Glyceraldehyde-3-phosphate dehydrogenase (ZEAMMB73_Zm00001d053798), Zea mays [A0A1D6QSB0]

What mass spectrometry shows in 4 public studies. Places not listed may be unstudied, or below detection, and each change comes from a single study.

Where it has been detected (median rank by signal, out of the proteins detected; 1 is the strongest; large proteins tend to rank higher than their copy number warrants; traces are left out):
* leaf (Zea mays with Bipolaris maydis): rank 58 of 680 (1 study)
* callus: rank 220 of 1400 (1 study)
* embryo: rank 250 of 1700 (1 study)
* root (Zea mays with Herbaspirillum seropedicae): rank 650 of 1000 (1 study)
* root: rank 1100 of 2200 (1 study)